TG 16:0_36:0

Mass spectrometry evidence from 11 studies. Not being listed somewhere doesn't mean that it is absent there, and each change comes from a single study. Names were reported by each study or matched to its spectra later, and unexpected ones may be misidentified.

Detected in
blood plasma (Homo sapiens) — 3 studies
blood serum (Homo sapiens) — 1 study
umbilical cord blood plasma (Homo sapiens) — 1 study
MCF-7 cells (Homo sapiens) — 1 study
T-47D cells (Homo sapiens) — 1 study
A549 cells (Homo sapiens) — 1 study
bone marrow-derived macrophages (Mus musculus) — 1 study
liver (Mus musculus) — 1 study
white adipose tissue (Myotis lucifugus) — 1 study

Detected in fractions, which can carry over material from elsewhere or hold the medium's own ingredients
SH-SY5Y cells, endolysosomes (Homo sapiens) — 1 study

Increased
acetylated LDL preload vs untreated [bone marrow-derived macrophages from male C57BL/6J mice]: 6.6-fold (n=4)
TLR2 ligand (48 h) vs untreated [bone marrow-derived macrophages from male C57BL/6J mice]: 2-fold (n=4)
TLR3 ligand (48 h) vs untreated [bone marrow-derived macrophages from male C57BL/6J mice]: 15-fold (n=4)
TLR4 ligand (48 h) vs untreated [bone marrow-derived macrophages from male C57BL/6J mice]: 31-fold (n=4); this study has 4 more such comparisons
TLR2 ligand (24 h) vs untreated [bone marrow-derived macrophages differentiated in culture from C57BL/6J mice]: 1.6-fold (n=4)
TLR3 ligand (24 h) vs untreated [bone marrow-derived macrophages differentiated in culture from C57BL/6J mice]: 1.8-fold (n=4)
TLR4 ligand (24 h) vs untreated [bone marrow-derived macrophages differentiated in culture from C57BL/6J mice]: 3.2-fold (n=4)
TLR9 ligand (24 h) vs untreated [bone marrow-derived macrophages differentiated in culture from C57BL/6J mice]: 1.6-fold (n=4); this study has 5 more such comparisons
TLR2 ligand (48 h) vs untreated, wild type [bone marrow-derived macrophages from C57BL/6J mice]: 3.2-fold (n=4)
TLR3 ligand (48 h) vs untreated, wild type [bone marrow-derived macrophages from C57BL/6J mice]: 8.5-fold (n=3)
TLR4 ligand (48 h) vs untreated, wild type [bone marrow-derived macrophages from C57BL/6J mice]: 16-fold (n=4)
TLR2 ligand (48 h) vs untreated, TRIF knockout [bone marrow-derived macrophages from C57BL/6J mice]: 2.3-fold (n=4); this study has 2 more such comparisons
TLR2 ligand (48 h) vs untreated [bone marrow-derived macrophages from C57BL/6J mice]: 2.3-fold (n=4)
TLR3 ligand (48 h) vs untreated [bone marrow-derived macrophages from C57BL/6J mice]: 15-fold (n=4)
TLR4 ligand (48 h) vs untreated [bone marrow-derived macrophages from C57BL/6J mice]: 16-fold (n=4)
TLR7 ligand (48 h) vs untreated [bone marrow-derived macrophages from C57BL/6J mice]: 8.9-fold (n=4); this study has 2 more such comparisons
interferon-beta vs untreated [bone marrow-derived macrophages from C57BL/6J mice, wild-type]: 2-fold (n=4)
TLR3 ligand vs untreated [bone marrow-derived macrophages from C57BL/6J mice, wild-type]: 6.5-fold (n=4)
TLR4 ligand vs untreated [bone marrow-derived macrophages from C57BL/6J mice, wild-type]: 8-fold (n=4)
TLR4 ligand plus interferon-gamma vs untreated [bone marrow-derived macrophages from C57BL/6J mice, wild-type]: 8.8-fold (n=4); this study has 3 more such comparisons
chronic 10% CCl4 vs olive oil control [liver of adult male mice]: 2.7-fold (n=6)
giredestrant plus palbociclib (7 days) vs DMSO [human MCF-7 breast cancer cells]: 2.3-fold (n=4)

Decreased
doxycycline vs no doxycycline, luciferase construct [human A549 lung cancer cells with doxycycline-inducible NRF2 shRNA and rescue construct]: 1.7-fold (n=4)
giredestrant plus palbociclib (7 days) vs DMSO [human T-47D breast cancer cells]: 1.6-fold (n=4)